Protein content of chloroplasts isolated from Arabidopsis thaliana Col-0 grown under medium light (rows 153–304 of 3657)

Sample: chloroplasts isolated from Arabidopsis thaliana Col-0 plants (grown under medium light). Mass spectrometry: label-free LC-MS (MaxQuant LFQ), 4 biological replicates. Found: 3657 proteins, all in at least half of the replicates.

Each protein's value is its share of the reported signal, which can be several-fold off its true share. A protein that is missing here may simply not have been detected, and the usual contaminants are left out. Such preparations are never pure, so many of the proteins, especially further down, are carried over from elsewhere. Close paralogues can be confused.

* STR9 (Rhodanese-like domain-containing protein 9, chloroplastic) | 1000 ppm, known location: plastid and chloroplast
* TIF3B1 (Eukaryotic translation initiation factor 3 subunit B) | 990 ppm, known location: cytoplasm
* VDAC3 (Mitochondrial outer membrane protein porin 3) | 980 ppm, known location: cell membrane and mitochondrion
* PORC (Protochlorophyllide reductase C, chloroplastic) | 950 ppm, known location: plastid and chloroplast
* MSD1 (Superoxide dismutase [Mn] 1, mitochondrial) | 930 ppm, known location: mitochondrion
* CURT1C (Protein CURVATURE THYLAKOID 1C, chloroplastic) | 920 ppm, known location: plastid and chloroplast
* PSBR (Photosystem II 10 kDa polypeptide, chloroplastic) | 920 ppm, known location: plastid and chloroplast
* ELF5A-2 (Eukaryotic translation initiation factor 5A-2) | 920 ppm, known location: cytoplasm and nucleus
* LHCA1 (Chlorophyll a-b binding protein 6, chloroplastic) | 910 ppm, known location: plastid and chloroplast
* CYTB5-D (Cytochrome B5 isoform D) | 900 ppm, known location: endoplasmic reticulum
* CCB1 (Protein COFACTOR ASSEMBLY OF COMPLEX C SUBUNIT B CCB1, chloroplastic) | 900 ppm, known location: plastid and chloroplast
* CHLP (Geranylgeranyl diphosphate reductase, chloroplastic) | 900 ppm, known location: plastid and chloroplast
* RBG8 (Glycine-rich RNA-binding protein 8) | 900 ppm, known location: cytoplasm and nucleus
* PSBT (Photosystem II 5 kDa protein, chloroplastic) | 890 ppm, known location: plastid and chloroplast
* PAP4 (Probable plastid-lipid-associated protein 4, chloroplastic) | 890 ppm, known location: plastid and chloroplast
* PSBQ2 (Oxygen-evolving enhancer protein 3-2, chloroplastic) | 890 ppm, known location: plastid and chloroplast
* FTSH8 (ATP-dependent zinc metalloprotease FTSH 8, chloroplastic) | 890 ppm, known location: plastid and chloroplast
* RPL6 (Large ribosomal subunit protein uL6c) | 880 ppm, known location: plastid and chloroplast
* HCF244 (Protein HIGH CHLOROPHYLL FLUORESCENCE PHENOTYPE 244, chloroplastic) | 870 ppm, known location: plastid and chloroplast
* HCF136 (Photosystem II stability/assembly factor HCF136, chloroplastic) | 860 ppm, known location: plastid and chloroplast
* GLDP2 (Glycine dehydrogenase (decarboxylating) 2, mitochondrial) | 860 ppm, known location: mitochondrion
* PHB1 (Prohibitin-1, mitochondrial) | 860 ppm, known location: mitochondrion
* HSP90-2 (Heat shock protein 90-2) | 850 ppm, known location: cytoplasm
* RPL10 (Large ribosomal subunit protein uL10c) | 850 ppm, known location: plastid and chloroplast
* RPL28A (Large ribosomal subunit protein eL28z) | 850 ppm, known location: cytoplasm and nucleus
* AT1G54500 (Rubredoxin-like superfamily protein) | 850 ppm
* PIP1-1 (Aquaporin PIP1-1) | 850 ppm, known location: cell membrane
* PPL1 (PsbP-like protein 1, chloroplastic) | 840 ppm, known location: plastid and chloroplast
* HSP70-7 (Heat shock 70 kDa protein 7, chloroplastic) | 840 ppm, known location: plastid and chloroplast
* ndhS (NAD(P)H-quinone oxidoreductase subunit S, chloroplastic) | 830 ppm, known location: plastid and chloroplast
* CNX1 (Calnexin homolog 1) | 830 ppm, known location: endoplasmic reticulum
* PNSB2 (Photosynthetic NDH subunit of subcomplex B 2, chloroplastic) | 830 ppm, known location: plastid and chloroplast
* EIF4A1 (Eukaryotic initiation factor 4A-1) | 830 ppm, known location: cytoplasm
* MFP1 (MAR-binding filament-like protein 1) | 820 ppm, known location: plastid and chloroplast
* WAK1 (Wall-associated receptor kinase 1) | 820 ppm, known location: membrane
* UP3 (Stress-response A/B barrel domain-containing protein UP3) | 820 ppm, known location: peroxisome
* AT2G26340 (Expressed protein) | 810 ppm
* neoAT5G58250.11 | 810 ppm
* LIL3.2 (Light-harvesting complex-like protein 3 isotype 2, chloroplastic) | 810 ppm, known location: plastid and chloroplast
* PAP1 (Probable plastid-lipid-associated protein 1, chloroplastic) | 810 ppm, known location: plastid and chloroplast
* At4g29480 (Mitochondrial ATP synthase subunit G protein) | 800 ppm
* CYP37 (Peptidyl-prolyl cis-trans isomerase CYP37, chloroplastic) | 780 ppm, known location: plastid and chloroplast
* RPL15 (Large ribosomal subunit protein uL15c) | 780 ppm, known location: plastid and chloroplast
* HHL1 (Protein HHL1, chloroplastic) | 770 ppm, known location: plastid and chloroplast
* AT3G52990 (Pyruvate kinase family protein) | 770 ppm
* OHP2 (Light-harvesting complex-like protein OHP2, chloroplastic) | 760 ppm, known location: plastid and chloroplast
* AT1G14345 (NAD(P)-linked oxidoreductase superfamily protein) | 760 ppm
* CPN60B1 (Chaperonin 60 subunit beta 1, chloroplastic) | 750 ppm, known location: plastid and chloroplast
* RPP0B/RPP0A (Large ribosomal subunit protein uL10y) | 750 ppm
* RBCS-3B (Ribulose bisphosphate carboxylase small subunit 3B, chloroplastic) | 750 ppm, known location: plastid and chloroplast
* At1g03680 (Thioredoxin M1, chloroplastic) | 750 ppm, known location: plastid and chloroplast
* BASS2 (Sodium/pyruvate cotransporter BASS2, chloroplastic) | 740 ppm, known location: membrane and plastid
* HSP90-7 (Endoplasmin homolog) | 740 ppm, known location: endoplasmic reticulum
* FBA8 (Fructose-bisphosphate aldolase 8, cytosolic) | 740 ppm, known location: cytoplasm and cytosol
* MPPalpha1 (Probable mitochondrial-processing peptidase subunit alpha-1, mitochondrial) | 740 ppm, known location: mitochondrion
* PMDH2 (Malate dehydrogenase 2, peroxisomal) | 740 ppm, known location: peroxisome
* At1g09640 (Probable elongation factor 1-gamma 1) | 730 ppm
* GLYK (D-glycerate 3-kinase, chloroplastic) | 730 ppm, known location: plastid and chloroplast
* TATB (Sec-independent protein translocase protein TATB, chloroplastic) | 720 ppm, known location: plastid and chloroplast
* P23-1 (Co-chaperone protein p23-1) | 720 ppm, known location: cytoplasm and nucleus
* VDAC2 (Mitochondrial outer membrane protein porin 2) | 720 ppm, known location: mitochondrion
* AHA1 (ATPase 1, plasma membrane-type) | 710 ppm, known location: cell membrane
* HEMC (Porphobilinogen deaminase, chloroplastic) | 710 ppm, known location: plastid and chloroplast
* AT5G07980.2 (dentin sialophosphoprotein-like protein) | 710 ppm
* At2g20420 (Succinate--CoA ligase [ADP-forming] subunit beta, mitochondrial) | 710 ppm, known location: mitochondrion
* neoAT5G13650.21 | 700 ppm
* VHA-E1 (V-type proton ATPase subunit E1) | 690 ppm, known location: vacuole
* VAMP721/VAMP722/VAMP725/… (Vesicle-associated membrane protein 721) | 690 ppm, known location: cell membrane and early endosome membrane
* MET1 (Protein MET1, chloroplastic) | 680 ppm, known location: plastid and chloroplast
* AT2G03420 (Uncharacterized protein At2g03420) | 680 ppm
* ANN1 (Annexin D1) | 680 ppm, known location: cytoplasm and cytosol
* GLU1 (Ferredoxin-dependent glutamate synthase 1, chloroplastic/mitochondrial) | 670 ppm, known location: plastid and chloroplast
* CYP20-3 (Peptidyl-prolyl cis-trans isomerase CYP20-3, chloroplastic) | 670 ppm, known location: plastid and chloroplast
* LHCB4.3 (Chlorophyll a-b binding protein CP29.3, chloroplastic) | 660 ppm, known location: plastid and chloroplast
* MS1 (5-methyltetrahydropteroyltriglutamate--homocysteine methyltransferase 1) | 660 ppm, known location: cytoplasm and cytosol
* NUCL1 (Nucleolin 1) | 650 ppm, known location: nucleus and nucleolus
* AT3G59780 (Rhodanese/Cell cycle control phosphatase superfamily protein) | 650 ppm
* rps3 (Small ribosomal subunit protein uS3c) | 650 ppm, known location: plastid and chloroplast
* At1g53240 (Malate dehydrogenase 1, mitochondrial) | 650 ppm, known location: mitochondrion
* XPT (Xylulose 5-phosphate/phosphate translocator, chloroplastic) | 640 ppm, known location: plastid and chloroplast
* AT2G10940 (Bifunctional inhibitor/lipid-transfer protein/seed storage 2S albumin superfamily protein) | 640 ppm
* CP29A (29 kDa ribonucleoprotein, chloroplastic) | 640 ppm, known location: plastid and chloroplast
* BAG7 (BAG family molecular chaperone regulator 7) | 630 ppm, known location: endoplasmic reticulum
* FKBP13 (Peptidyl-prolyl cis-trans isomerase FKBP13, chloroplastic) | 630 ppm, known location: plastid and chloroplast
* GAPA1 (Glyceraldehyde-3-phosphate dehydrogenase GAPA1, chloroplastic) | 630 ppm, known location: plastid and chloroplast
* ndhU (NAD(P)H-quinone oxidoreductase subunit U, chloroplastic) | 630 ppm, known location: plastid and chloroplast
* TRXM2 (Thioredoxin M2, chloroplastic) | 630 ppm, known location: plastid and chloroplast
* At5g55070 (Dihydrolipoyllysine-residue succinyltransferase component of 2-oxoglutarate dehydrogenase complex 1, mitochondrial) | 630 ppm, known location: mitochondrion
* RPL3A (Large ribosomal subunit protein uL3c) | 620 ppm, known location: plastid and chloroplast
* PNSL5 (Photosynthetic NDH subunit of lumenal location 5, chloroplastic) | 620 ppm, known location: plastid and chloroplast
* At5g16010 (3-oxo-5-alpha-steroid 4-dehydrogenase family protein) | 620 ppm
* CHC1 (Clathrin heavy chain 1) | 620 ppm, known location: cytoplasmic vesicle membrane and membrane
* RPL1 (Large ribosomal subunit protein uL1c) | 610 ppm, known location: plastid and chloroplast
* PAP12 (Probable plastid-lipid-associated protein 12, chloroplastic) | 610 ppm, known location: plastid and chloroplast
* RPH1 (Protein RESISTANCE TO PHYTOPHTHORA 1, chloroplastic) | 610 ppm, known location: plastid and chloroplast
* FKBP16-4 (Peptidyl-prolyl cis-trans isomerase FKBP16-4, chloroplastic) | 600 ppm, known location: plastid and chloroplast
* MAGO (Protein mago nashi homolog) | 600 ppm, known location: nucleus and nucleolus
* NDPK3 (Nucleoside diphosphate kinase III, chloroplastic/mitochondrial) | 600 ppm, known location: plastid and chloroplast
* COX6B-1 (Cytochrome c oxidase subunit 6b-1) | 600 ppm, known location: mitochondrion
* RPL9B (Large ribosomal subunit protein uL6z/uL6y) | 590 ppm
* GDH3 (Glycine cleavage system H protein 3, mitochondrial) | 590 ppm, known location: mitochondrion
* RPL4A (Large ribosomal subunit protein uL4z) | 590 ppm
* LOS1 (Elongation factor 2) | 590 ppm, known location: cytoplasm
* RPL6A (Large ribosomal subunit protein eL6z) | 590 ppm
* HDT2 (Histone deacetylase HDT2) | 590 ppm, known location: nucleus and nucleolus
* rps5 (Small ribosomal subunit protein uS5c) | 580 ppm, known location: plastid and chloroplast
* FUM1 (Fumarate hydratase 1, mitochondrial) | 580 ppm, known location: mitochondrion
* TUBA6 (Tubulin alpha-6 chain) | 580 ppm, known location: cytoplasm and cytoskeleton
* TIG (Trigger factor-like protein TIG, Chloroplastic) | 580 ppm, known location: plastid and chloroplast
* AT2G34250 (SecY protein transport family protein) | 580 ppm
* RPL11 (Large ribosomal subunit protein uL11c) | 570 ppm, known location: plastid and chloroplast
* VHA-C (V-type proton ATPase subunit C) | 570 ppm, known location: vacuole
* neoAT4G39960.21 (DNA J protein A5) | 570 ppm
* PCAP1 (Plasma membrane-associated cation-binding protein 1) | 570 ppm, known location: cell membrane and cytoplasm
* PSRP2 (Small ribosomal subunit protein cS22) | 570 ppm, known location: plastid and chloroplast
* QCR6-1 (Cytochrome b-c1 complex subunit 6-1, mitochondrial) | 560 ppm, known location: mitochondrion
* DIT2-1 (Dicarboxylate transporter 2.1, chloroplastic) | 560 ppm, known location: plastid and chloroplast
* rpl14 (Large ribosomal subunit protein uL14c) | 560 ppm, known location: plastid and chloroplast
* CHLI1 (Magnesium-chelatase subunit ChlI-1, chloroplastic) | 550 ppm, known location: plastid and chloroplast
* At5g08300/At5g23250 (Succinate--CoA ligase [ADP-forming] subunit alpha-1, mitochondrial) | 550 ppm, known location: mitochondrion
* GRF9 (14-3-3-like protein GF14 mu) | 550 ppm, known location: nucleus and cytoplasm
* neoAT5G03880.11 | 550 ppm
* VHA-B3 (V-type proton ATPase subunit B3) | 550 ppm, known location: vacuole
* AT3G52230.1 (hypothetical protein) | 550 ppm
* ADK1 (Adenylate kinase 4) | 550 ppm, known location: cytoplasm
* RPL22B (Large ribosomal subunit protein eL22z) | 540 ppm
* PHB3 (Prohibitin-3, mitochondrial) | 540 ppm, known location: cell membrane and mitochondrion
* PAP8 (Probable plastid-lipid-associated protein 8, chloroplastic) | 540 ppm, known location: plastid and chloroplast
* PUMP1 (Mitochondrial uncoupling protein 1) | 540 ppm, known location: mitochondrion
* Y3IP1 (Ycf3-interacting protein 1, chloroplastic) | 540 ppm, known location: plastid and chloroplast
* CYSC1 (Bifunctional L-3-cyanoalanine synthase/cysteine synthase C1, mitochondrial) | 540 ppm, known location: mitochondrion
* VHA-H (V-type proton ATPase subunit H) | 540 ppm, known location: vacuole
* CBSX3 (CBS domain-containing protein CBSX3, mitochondrial) | 530 ppm, known location: mitochondrion
* At5g19510 (Elongation factor 1-beta 2) | 530 ppm
* At4g18030 (Probable methyltransferase PMT14) | 530 ppm, known location: Golgi
* rps7-A (Small ribosomal subunit protein uS7cz/uS7cy) | 530 ppm, known location: plastid and chloroplast
* At4g30010 (ATP-dependent RNA helicase) | 530 ppm
* DHS2 (Phospho-2-dehydro-3-deoxyheptonate aldolase 2, chloroplastic) | 520 ppm, known location: plastid and chloroplast
* AT5G20940 (Glycosyl hydrolase family protein) | 520 ppm
* RPL5B (Large ribosomal subunit protein uL18y) | 520 ppm, known location: cytoplasm and nucleus
* PHB2 (Prohibitin-2, mitochondrial) | 520 ppm, known location: mitochondrion
* SDH6 (Succinate dehydrogenase subunit 6, mitochondrial) | 520 ppm, known location: mitochondrion
* PSAH1/PSAH2 (Photosystem I reaction center subunit VI-1, chloroplastic) | 520 ppm, known location: plastid and chloroplast
* PNSB1 (Photosynthetic NDH subunit of subcomplex B 1, chloroplastic) | 510 ppm, known location: plastid and chloroplast
* PDIL1-1 (Protein disulfide isomerase-like 1-1) | 510 ppm, known location: endoplasmic reticulum and vacuole
* GAPB (Glyceraldehyde-3-phosphate dehydrogenase GAPB, chloroplastic) | 510 ppm, known location: plastid and chloroplast
* At5g47190 (Large ribosomal subunit protein bL19cy) | 510 ppm, known location: plastid and chloroplast
* ARGAH2 (Arginase 2, chloroplastic/mitochondrial) | 510 ppm, known location: mitochondrion and plastid
* RPL6B/RPL6C (Large ribosomal subunit protein eL6y) | 500 ppm
* ARP1 (Large ribosomal subunit protein uL3z) | 500 ppm, known location: cytoplasm
* RPL23A (Large ribosomal subunit protein uL14x/uL14z/uL14y) | 500 ppm
* CDSP32 (Thioredoxin-like protein CDSP32, chloroplastic) | 500 ppm, known location: plastid and chloroplast